## ZBTB33 (Transcriptional regulator Kaiso), Homo sapiens [Q86T24]

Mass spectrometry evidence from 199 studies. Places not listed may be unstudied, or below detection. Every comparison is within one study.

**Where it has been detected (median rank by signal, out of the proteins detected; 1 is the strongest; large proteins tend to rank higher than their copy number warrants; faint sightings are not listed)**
• skeletal muscle fibers  rank 1400 of 3200 (1 study)
• Flp-In T-REx 293 cells  rank 2400 of 8300 (1 study)
• HEK293 Flp-In cells  rank 2800 of 8400 (1 study)
• KYSE-270 cells  rank 2800 of 8300 (1 study)
• NALM-6 cells  rank 3000 of 8100 (1 study)
• MV4-11 cells  rank 3100 of 7400 (3 studies, 2700 to 4200)
• PANC-1 cells  rank 3400 of 8600 (1 study)
• NCI-H929 cells  rank 3500 of 8500 (1 study)
• D283 Med cells  rank 3800 of 9600 (1 study)
• JJN-3 cells  rank 3600 of 8400 (1 study)
• HEK293T cells  rank 3600 of 7000 (19 studies, middle half 2900 to 4200)
• skin tumor  rank 3400 of 6500 (1 study)
• iPSC-derived neural cells  rank 3900 of 8300 (1 study)
• iPSC-derived midbrain progenitor cells  rank 3500 of 6700 (1 study)
• LM2 cells  rank 3700 of 7400 (1 study)
• KBM-7 cells  rank 3800 of 7500 (1 study)
• MDA-MB-231-LM2 cells  rank 3400 of 5600 (1 study)
• Flp-In 293 cells  rank 3900 of 7700 (1 study)
• HFFF-TERT fibroblasts (Homo sapiens with human cytomegalovirus)  rank 3800 of 7300 (1 study)
• U937 cells  rank 3800 of 7300 (1 study)
• iPSC-derived neuronal cells  rank 3900 of 7600 (1 study)
• EA.hy926 cells  rank 4100 of 7900 (2 studies, 4000 to 4200)
• RKO cells  rank 3900 of 7000 (1 study)
• SW480 cells  rank 4100 of 7900 (5 studies, 3800 to 5300)
• glioblastoma cells  rank 3200 of 4700 (2 studies, 1500 to 5000)
• cultured breast cell line  rank 4000 of 6900 (1 study)
• melanoma cells  rank 4100 of 7400 (1 study)
• SNU-C5 cells (Homo sapiens with Escherichia coli)  rank 4600 of 9100 (1 study)
• neural progenitor cells  rank 4200 of 7500 (2 studies, 4000 to 4400)
• HEK293 cells  rank 4100 of 7200 (24 studies, middle half 3800 to 4600)
• RC-K8 cells  rank 4300 of 7800 (1 study)
• SNU-C5 cells  rank 4400 of 8000 (1 study)
• Jurkat cells  rank 4100 of 7100 (4 studies, 3400 to 4400)
• SW620 cells  rank 4000 of 6800 (3 studies, 3700 to 4300)
• Mast97 cells  rank 4600 of 8700 (1 study)
• HL-60 cells  rank 3800 of 5900 (1 study)
• LS1034 cells  rank 4400 of 7900 (1 study)
• MDA-MB-231 cells  rank 4100 of 6600 (2 studies, 3300 to 4900)
• SUM159PT cells  rank 4300 of 7200 (1 study)
• SEM cells  rank 4600 of 8100 (1 study)
• HAP1 cells  rank 4400 of 7200 (7 studies, 4000 to 5600)
• K562 cells  rank 4500 of 7700 (3 studies, 4000 to 5400)
• THP-1 cells  rank 3900 of 5900 (3 studies, 2800 to 4400)
• BT-20 cells  rank 4600 of 8100 (1 study)
• embryoid bodies  rank 4500 of 7200 (1 study)
• IMR-90 cells  rank 4800 of 8100 (1 study)
• T-REx-293 cells  rank 5000 of 8900 (1 study)
• MOLT-4 cells  rank 4200 of 6100 (1 study)
• T-ALL cells  rank 4700 of 7500 (1 study)
• OCI-Ly1 cells  rank 4900 of 7900 (1 study)
• SH-SY5Y cells  rank 5300 of 9000 (4 studies, 4900 to 6400)
• induced pluripotent stem cells  rank 5000 of 7900 (6 studies, 2700 to 5400)
• iPSC-derived cardiomyocytes  rank 5900 of 11000 (1 study)
• prostate cancer cells  rank 5600 of 9600 (1 study)
• 1321N1 cells  rank 5900 of 11000 (1 study)
• MAST109 cells  rank 5300 of 8700 (1 study)
• NCI-H660 cells  rank 5600 of 9500 (1 study)
• PC-3 cells  rank 5400 of 9000 (1 study)
• LNCaP cells  rank 5400 of 8800 (1 study)
• medulloblastoma  rank 5200 of 8200 (1 study)
• A549 cells  rank 5000 of 7400 (2 studies, 4600 to 5400)
• medulloblastoma tumor  rank 5300 of 8300 (1 study)
• U2OS cells  rank 5500 of 8700 (1 study)
• HepG2 cells  rank 5400 of 8500 (3 studies, 5100 to 6200)
• KCNR cells  rank 5500 of 8700 (1 study)
• HT-29 cells  rank 5400 of 8300 (2 studies, 4400 to 6500)
• Huh7 cells  rank 6200 of 11000 (1 study)
• MCF-7 cells  rank 5300 of 7800 (5 studies, 2300 to 6000)
• MM.1S cells  rank 5500 of 8300 (1 study)
• CD4+ T cells  rank 5300 of 7700 (1 study)
• HT-1080 cells  rank 5600 of 8500 (2 studies, 5400 to 5900)
• trophectoderm-like cells  rank 5700 of 8600 (1 study)
• embryonic stem cells  rank 6000 of 9300 (2 studies, 5800 to 6200)
• Merkel cell carcinoma xenograft tumor (Homo sapiens with Mus musculus)  rank 6500 of 11000 (1 study)
• HCT116 cells  rank 6700 of 11000 (1 study)
• LS180 cells  rank 6800 of 11000 (1 study)
• MDA-MB-468 cells  rank 7000 of 11000 (1 study)

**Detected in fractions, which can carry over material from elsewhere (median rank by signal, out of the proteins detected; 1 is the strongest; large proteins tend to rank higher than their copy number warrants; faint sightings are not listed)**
• HEK293 cells, chromatin  rank 1000 of 4500 (1 study)

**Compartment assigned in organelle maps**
• nucleus  NCI-H1568 cells, NCI-H1975 cells, NCI-H2009 cells, NCI-H727 cells, HEK293 cells, iNeurons
• nucleus, including speckles  HCC827 cells, NCI-H322 cells, U251 cells

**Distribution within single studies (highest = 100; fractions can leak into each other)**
• HCC1187 cells 100, BT-549 cells 88, HCC1954 cells 84, HCC1569 cells 81, down to HCC1937 cells 55
• BT-20 cells 100, MCF7 cells 65, HCC1143 cells 62, CAL-51 cells 62, down to T47D cells 37
• HCC2157 cells 100, BT-549 cells 72, MDA-MB-453 cells 64, MDA-MB-231 cells 63, down to HCC1937 cells 40
• Kasumi-10 cells 100, COG-LL-402h cells 64, MHH-CALL-3 cells 62, COG-LL-319h cells 58, down to TALL-104 cells 24
• KYSE-270 cells 100, COR-L24 cells 9, TT cells 2, SU.86.86 cells 2
• HEK293T cells 100, Jurkat cells 43, SK-N-AS cells 23, CAL-33 cells 15
• HEK293T cells 100, HCT116 cells 31, RPE1 cells 29, U2OS cells 22
• fractions of neural stem cells: nucleus 100, whole 19, cytosol 9
• fractions of HEK293T cells: REEP5-positive ER membrane vesicles 100, whole 47, microsomes 42

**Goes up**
• primary B cells isolated from human peripheral blood and cultured | EBV infection (2 days) vs uninfected | 1.5-fold (n=3)
• primary B cells isolated from human peripheral blood and cultured | EBV infection (4 days) vs uninfected | 1.4-fold (n=3)
• primary B cells isolated from human peripheral blood and cultured | EBV infection (7 days) vs uninfected | 1.3-fold (n=3)
• primary B cells isolated from human peripheral blood and cultured | EBV infection (14 days) vs uninfected | 1.4-fold (n=3)
• embryoid bodies differentiated from human hi12 iPSCs vs human hi12 induced pluripotent stem cells | embryoid bodies vs iPSCs | 1.7-fold (n=3)
• human fibroblast cells | Sendai virus (8 h) vs uninfected | 1.3-fold (n=2)
• crude chromatin fraction of human HEK293 cells | heat shock vs control | 1.8-fold (n=3)
• crude chromatin fraction of human HEK293 cells | heat shock followed by recovery vs control | 1.6-fold (n=3)
• human HEK293T cells | chronic heat stress 39 °C for 1 day vs 37 °C, wild type | 1.6-fold (n=3)
• human HEK293T cells | cPDS vs untreated | 1.8-fold (n=5)
• human induced pluripotent stem cells 201B7 vs human dermal fibroblasts HDF1388 in culture | iPSC 201B7 vs parental dermal fibroblasts | 2.2-fold (n=3)
• human iPSC-derived (KOLF2.1J) neurons differentiated for 21 days | HSV-1 (MOI 1, 5 days) vs mock infection | 2.7-fold (n=3)
• immortalized human KM155C25 skeletal muscle satellite cells | differentiation day 1 (24 h) vs proliferating myoblasts (day -1) | 1.3-fold (n=3)
• early-stage non-small cell lung cancer tumours | large cell neuroendocrine carcinoma vs adenocarcinoma | 1.7-fold (n=10)
• human OCI-Ly8 diffuse large B cell lymphoma cells | DOT1L inhibitor plus EZH2 inhibitor vs DMSO | 1.7-fold (n=4)
• human VCaP prostate cancer cells after 2 days in hormone-deprived medium | 1 nM R1881 for 28 h vs DMSO | 1.8-fold (n=3)

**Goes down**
• human A549-ACE2 cells | SARS-CoV-2 infection (24 h) vs uninfected | 1.4-fold (n=2)
• human Calu-3 cells | SARS-CoV-2 infection (24 h) vs mock | 1.3-fold (n=3)
• cultured human cells | covalent PIN1 inhibitor CL41 vs DMSO | 1.5-fold (n=2)
• cultured human cells | FBL knockdown vs scrambled control, 96 h | 1.5-fold (n=3)
• human DU145 prostate cancer cells | GC7 vs untreated | quantified only in DU145 control (n=3)
• patient-derived GNS166 glioma stem cells cultured as adherent neural stem cell cultures | 5 µM FRB44 vs untreated | 1.7-fold (n=4)
• human HCT116 cells with auxin-inducible degron-tagged UPF1 | auxin-induced UPF1 depletion (24 h) vs DMSO | 1.5-fold (n=4)
• human HEK-293 cells with a doxycycline-inducible GFP-TDP-43 wild type transgene | doxycycline induction of GFP-TDP-43 wild type vs uninduced | 1.6-fold (n=4)
• human HEK293 cells | BI03058451 (1 µM, 24 h) vs DMSO | 1.5-fold (n=3)
• human HEK293 cells | cycloheximide (100 µg/ml, 24 h) vs DMSO | 1.6-fold (n=3)
• human HEK293 cells | CC-885 (1 µM, 24 h) vs DMSO | 1.6-fold (n=3)
• human HEK293 cells | SDHA knockout vs control | 1.8-fold (n=3)
• human HEK293 wild-type cells | hypoxia (1% O2, 1 week) vs normoxia (21% O2) | 2.2-fold (n=3)
• human HEK293T cells | chronic heat stress 39 °C for 4 days vs 37 °C, Hsp90α knockout | 1.6-fold (n=3)
• human HEK293T cells | chronic heat stress 39 °C for 4 days vs 37 °C, Hsp90β knockout | 1.7-fold (n=3)
• human HEK293T cells | DMAC1 knockout vs wild type | 1.7-fold (n=3)
• human HEK293T cells | NDUFA8 knockout vs wild type | 1.5-fold (n=3)
• human HEK293T cells | TIMMDC1 knockout vs wild type | 1.8-fold (n=3)
• human HEK293T cells | ATP5PD knockout vs wild type | 1.5-fold (n=3)
• human HepG2 hepatoma cells | acetaminophen vs DMSO vehicle | 1.8-fold (n=3)
• human HepG2 hepatoma cells | diclofenac vs DMSO vehicle | 1.6-fold (n=3)
• human HFFF-TERT fibroblasts | vaccinia virus 18 h vs 18 h mock | 1.6-fold (n=3)
• proliferative early-passage human IMR90 lung fibroblasts | Inflachromene (5 days) vs untreated | 1.6-fold (n=3)
• induced hepatocytes differentiated from human iPSCs in culture vs human induced pluripotent stem cells | induced hepatocytes vs iPSCs, both control | 2.2-fold (n=5)
• human hiPSC-derived Ngn2-induced neurons vs human hiPSCs | Ngn2-induced neurons (18 days) vs hiPSCs | 3.1-fold (n=2)
• human iPSC-derived cells carrying doxycycline-inducible NGN2, cultured feeder-free | day 14 of neuronal induction vs undifferentiated iPSCs | 1.5-fold (n=3)
• human iPSC-derived endothelial cells vs human induced pluripotent stem cells | iPSC-derived endothelial cells (day 21) vs undifferentiated iPSCs | 3.1-fold (n=3)
• human KOLF2.1J iPSCs differentiated into neurons in culture | day 7 of neuronal differentiation vs undifferentiated iPSCs | 1.6-fold (n=5)
• human KOLF2.1J iPSCs differentiated into neurons in culture | day 10 of neuronal differentiation vs undifferentiated iPSCs | 3.3-fold (n=5)
• human KOLF2.1J iPSCs differentiated into neurons in culture | day 14 of neuronal differentiation vs undifferentiated iPSCs | 5.7-fold (n=5)
• human KOLF2.1J iPSCs differentiated into neurons in culture | day 28 of neuronal differentiation vs undifferentiated iPSCs | 6.1-fold (n=5)
• NP-40-soluble proteins of human K562 cells | heat shock (0 h recovery) vs mock shock | 1.6-fold (n=3)
• NP-40-soluble proteins of human K562 cells | heat shock (1 h recovery) vs mock shock | 1.5-fold (n=3)
• NP-40-soluble proteins of human K562 cells | heat shock (2 h recovery) vs mock shock | 1.5-fold (n=3)
• human LNCaP cells grown in charcoal-stripped serum medium | 10 nM R1881 vs ethanol vehicle | 3.6-fold (n=3)
• human LNCaP cells | compound T (48 h) vs DMSO | 3.6-fold (n=3)
• human MDA-MB-231 breast cancer cells | palbociclib (7 days) vs DMSO, in serum-containing medium | 1.3-fold (n=2)
• human MDA-MB-231 breast cancer cells | palbociclib (7 days) vs DMSO, serum-free medium for the last 24 h | 1.4-fold (n=3)
• human MM.1S multiple myeloma cells | E14 (1 µM, 18 h) vs DMSO | 1.5-fold (n=4)
• human NCI-H660 cells | compound T (48 h) vs DMSO | 1.7-fold (n=3)
• human OMM2.5 uveal melanoma cells expressing Cas9 with a doxycycline-inducible CDS2 sgRNA | doxycycline-induced CDS2 knockout vs DMSO vehicle | 1.3-fold (n=3)
• human PANC-1 pancreatic cancer cells | PRLX-93936 (500 nM, 10 h) vs DMSO | 2-fold (n=3)
• pancreatic cells differentiated in vitro from human embryonic stem cell line HUES8 | day 59 duct-like organoids vs day 13 pancreatic progenitors | 1.7-fold (n=3)
• human PC3 cells | compound T (48 h) vs DMSO | 2.4-fold (n=3)
• human ReNcell neural stem cells differentiated into neurons | day 8 vs day 0 of neuronal induction, 2D culture | 1.4-fold (n=2)
• human ReNcell neural stem cells differentiated into neurons | day 18 vs day 0 of neuronal induction, 2D culture | 1.8-fold (n=2)
• human ReNcell neural stem cells differentiated into neurons | day 18 vs day 0 of neuronal induction, 3D culture | 1.5-fold (n=2)
• human SH-SY5Y neuroblastoma cells | retinoic acid then retinoic acid plus TPA in 3% FBS for 6 days vs undifferentiated | 1.6-fold (n=3)
• human SH-SY5Y neuroblastoma cells | differentiation for 10 days vs undifferentiated, wild type | 1.7-fold (n=3)
• PMA-differentiated human THP-1 macrophages | MVA infection (12 h) vs mock-infected (12 h) | 2.7-fold (n=2)
• PMA-differentiated human THP-1 macrophages | MVA infection with cytosine arabinoside (12 h) vs mock-infected (12 h) | 2.4-fold (n=2)
• human U1 promonocytic cells latently infected with HIV-1 | prostratin vs untreated | 1.3-fold (n=3)

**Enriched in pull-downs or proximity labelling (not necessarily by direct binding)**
• streptavidin pull-downs of biotinylated proteins from human A549 cells expressing BRD9-TurboID vs streptavidin pull-downs of biotinylated proteins from human A549 cells expressing mCherry-TurboID | BRD9-TurboID vs mCherry-TurboID control | 4.2-fold (n=3)
• streptavidin pull-downs of biotinylated proteins from human AD-293 cells transiently expressing BirA* fusions, grown with biotin | BirA*-TLK2 pull-down vs BirA* alone | 5.6-fold (n=9)
• streptavidin pull-downs of BioID-labelled proteins from human Flp-In T-REx 293 cells | PIH1D1 BioID vs EGFP BioID, with FBS | 2.7-fold (n=3)
• streptavidin pull-downs of BioID-labelled proteins from human Flp-In T-REx 293 cells | PIH1D1 BioID vs EGFP BioID, starvation | 2.8-fold (n=3)
• streptavidin pull-downs of BioID-labelled proteins from human Flp-In T-REx 293 cells | UXT BioID vs EGFP BioID, with FBS | 6.2-fold (n=3)
• streptavidin pull-downs of BioID-labelled proteins from human Flp-In T-REx 293 cells | UXT BioID vs EGFP BioID, starvation | 4.6-fold (n=3)
• streptavidin BioID pull-downs from human HEK293 T-REx Flp-In cells | BirA*-CAPAM pull-down vs NLS-BirA* | 2.2-fold (n=3)
• streptavidin BioID pull-downs from human HEK293 T-REx Flp-In cells | METTL3-BirA* (C-terminal) pull-down vs BirA* alone | 2.1-fold (n=4)
• BioID proximity-labeling pull-downs from human Flp-In T-REx 293 cells | BirA-ADAR1 p110 EAA mutant vs BirA-GFP, untreated | 2.2-fold (n=3)
• BioID proximity-labeling pull-downs from human Flp-In T-REx 293 cells | BirA-ADAR1 p110 EAA mutant vs BirA-GFP, both interferon alpha 2a treated | 2.1-fold (n=3)
• BioID proximity-labeling pull-downs from human Flp-In T-REx 293 cells | BirA-ADAR1 p110 EAA mutant vs BirA-GFP, both poly(I:C) treated | 2.1-fold (n=3)
• streptavidin pull-downs from human HCT116 cells | base-edited endogenous p53-BirA* fusion vs uncut T2A-BirA* cells (no guide RNA) | 3.7-fold (n=3)
• anti-IGF2BP3 or control IgG immunoprecipitates from human HCT116 cells | anti-IGF2BP3 pull-down vs control IgG, DMSO vehicle | quantified only in IGF2BP3 DMSO (n=3)
• anti-IGF2BP3 or control IgG immunoprecipitates from human HCT116 cells | anti-IGF2BP3 pull-down vs control IgG, tunicamycin | quantified only in IGF2BP3 tunicamycin (n=3)
• anti-IGF2BP3 or control IgG immunoprecipitates from human HCT116 cells | anti-IGF2BP3 pull-down with RNase wash vs control IgG, DMSO vehicle | quantified only in IGF2BP3 DMSO RNase (n=3)
• streptavidin pull-downs from human HEK293 cells | tLT330-BirA*Flag pull-down vs BirA*Flag alone | 4.1-fold (n=3)
• streptavidin pull-downs of biotinylated proteins from human HEK293 Flp-In T-REx cells carrying doxycycline-inducible GNL3-BirA-FLAG | GNL3-BirA BioID (doxycycline + biotin) vs biotin only | 25-fold (n=4)
• streptavidin pull-downs of biotinylated proteins from human HEK293 Flp-In T-REx cells carrying doxycycline-inducible GNL3-BirA-FLAG | GNL3-BirA BioID (doxycycline + biotin) vs doxycycline only | quantified only in GNL3 BioID (n=3)
• anti-GFP pull-downs from human HEK293 cells | GFP-NRBP1 pull-down vs wild-type cells (no GFP), untreated | quantified only in GFP-NRBP1 untreated (n=5, technical repeats)
• streptavidin pull-downs from human HEK 293-FT cells | BirA-PABPN1 pull-down vs mock, both with non-targeting siRNA | quantified only in PABPN1 siNT (n=2)
• streptavidin pull-downs from human HEK293T cells transiently expressing BirA* fusion proteins | BirA*-LSD1 pull-down vs BirA*-NLS | 4.3-fold (n=3)
• streptavidin pull-downs from human HEK293T cells transiently expressing BirA* fusion proteins | HDAC1-BirA* pull-down vs BirA*-NLS | 4.6-fold (n=3)
• streptavidin pull-downs from human HEK293T cells transiently expressing BirA* fusion proteins | BirA*-CoREST1 pull-down vs BirA*-NLS | 5-fold (n=3)
• streptavidin pull-downs from human HEK293T cells transiently expressing BirA* fusion proteins | BirA*-PHF21A pull-down vs BirA*-NLS | 7.5-fold (n=3)
• NeutrAvidin pull-downs of biotinylated proteins from human HEK293T cells overexpressing PARP-7 fusion proteins | Myc-BirA*-PARP-7 proximity labeling vs GFP-PARP-7 control | quantified only in BirA*-PARP-7 (n=2)
• streptavidin pull-downs of biotinylated proteins from human HEK293T cells | N-terminal BirA-PAX3-FOXO1 proximity labelling vs BirA alone | 11-fold (n=4)
• streptavidin pull-downs of biotinylated proteins from human HEK293T cells | C-terminal BirA-PAX3-FOXO1 proximity labelling vs BirA alone | 19-fold (n=4)
• anti-GFP pull-downs from human HEK293T cells transiently expressing GFP-fusion proteins | GFP-TRIB3 pull-down vs GFP alone | 23-fold (n=3)
• anti-GFP pull-downs from human HEK293T cells transiently expressing GFP-fusion proteins | GFP-TRIB3 N-terminal deletion pull-down vs GFP alone | 17-fold (n=3)
• anti-GFP pull-downs from human HEK293T cells transiently expressing GFP-fusion proteins | GFP-TRIB3 C-terminal deletion pull-down vs GFP alone | 32-fold (n=3)
• streptavidin pull-downs of biotinylated proteins from human HEK293T cells expressing BioID-Myc constructs | BioID-Myc-EYA4 pull-down vs BioID-Myc alone | 2.7-fold (n=4)
• streptavidin pull-downs of biotinylated proteins from human HEK293T cells expressing miniTurbo fusions | ZNF746 miniTurbo pull-down (DMSO) vs NLS-miniTurbo control | 9.8-fold (n=3)
• streptavidin pull-downs of BioID fusions from human LNCaP cells | FOXA1-BioID vs GFP-BioID | 3-fold (n=3)
• avidin pull-downs of biotinylated proteins from human MDA-MB-231 breast cancer cells stably expressing BirA* fusions, grown on gelatin with biotin | DeltaPX-Tks5-BirA* pull-down vs BirA* alone pull-down | quantified only in DeltaPX-Tks5-BirA* (n=2)
• streptavidin pull-downs of biotinylated proteins from human MRC-5/hTERT lung fibroblasts expressing TurboID fusions | IRF9-TurboID vs TurboID-GFP, both with IFN-α2 for 20 min | quantified only in IRF9 20 min (n=3)
• streptavidin pull-downs of biotinylated proteins from human MRC-5/hTERT lung fibroblasts expressing TurboID fusions | IRF9-TurboID vs TurboID-GFP, both with IFN-α2 for 120 min | quantified only in IRF9 120 min (n=3)
• streptavidin pull-downs of BioID fusions from human NCI-H660 cells | FOXA2-BioID vs GFP-BioID | quantified only in FOXA2 bait (n=3)
• streptavidin pull-downs of biotinylated proteins from human RKO cells expressing TurboID-TRIM52 vs streptavidin pull-downs of biotinylated proteins from human RKO cells expressing TurboID-EGFP | TurboID-TRIM52 pull-down vs TurboID-EGFP pull-down, both with epoxomicin | 3-fold (n=3)
• Ni-NTA pull-downs of RNF4-TULIP2 constructs from human U2OS cells | RNF4-TULIP2 pull-down vs RNF4-TULIP2-ΔGG pull-down | quantified only in RNF4-TULIP2 (n=2)
• streptavidin pull-downs from human U2OS cell lines stably expressing TurboID constructs | TurboID-PML wild type vs TurboID alone | quantified only in PML WT (n=3)
• streptavidin pull-downs from human U2OS cell lines stably expressing TurboID constructs | TurboID-PML wild type vs TurboID alone, both with arsenic trioxide | quantified only in PML WT ATO (n=3)
• anti-GFP nanobody pull-downs from nuclear extracts of human U2OS cells | YFP-PML pull-down vs wild-type control pull-down, both treated with 1 uM arsenic for 2 h | quantified only in YFP-PML arsenic (n=4)
• streptavidin pull-downs from human U2OS cells expressing myc-BirA* constructs | myc-BirA*-TLE3 proximity labelling vs myc-BirA* alone | 2.9-fold (n=2)
• streptavidin pull-downs after antibody-targeted ProtA-Turbo biotinylation in human U937 cells | H3K9me3-targeted ProtA-Turbo vs IgG-targeted control | quantified only in H3K9me3 targeted (n=3)
• RIME chromatin pull-downs from human VCaP cells | SUMO2/3 pull-down vs IgG control pull-down, vehicle-treated | quantified only in SUMO DMSO vehicle (n=3)

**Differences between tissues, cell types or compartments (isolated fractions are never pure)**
• Homo sapiens CD4+ T cells | nucleus vs cytosol, resting cells | 10-fold higher (n=3)
• Homo sapiens HEK293F cells | nuclear fraction vs cytoplasmic fraction | quantified only in nucleus input (n=4)
• human neural stem cells | nucleus vs whole cell input | 4.6-fold higher (n=4)
• human neural stem cells | nucleus vs cytosol | 9.1-fold higher (n=4)

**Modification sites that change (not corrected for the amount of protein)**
• K474 acetylation (Q86T24): human JJN3 multiple myeloma cells | KANSL2 knockout vs wild type | 1.5-fold higher (n=4)
• S237 phosphorylation (Q86T24): human A549-ACE2 cells | SARS-CoV-2 infection (24 h) vs mock | 1.5-fold lower (n=3)
• S237 phosphorylation (Q86T24): human SW-480 colorectal adenocarcinoma cells | LB-100 (4 µM, 12 h) vs untreated | 1.6-fold lower (n=4)
• S388 phosphorylation (Q86T24): human HaCaT cells | 10% serum (10 min) vs untreated | 19-fold higher (n=4)
• T251 phosphorylation (Q86T24): human BT-474 cells | 10% serum (10 min) vs untreated | 3.1-fold lower (n=4)
• T251 phosphorylation (Q86T24): human ML-1 cells | 10% serum (10 min) vs untreated | 4.9-fold lower (n=4)
• T545 phosphorylation (Q86T24): human BL-2 Burkitt lymphoma cells | 30 min anti-IgM stimulation vs unstimulated, both with DMSO solvent | 2.7-fold lower (n=2)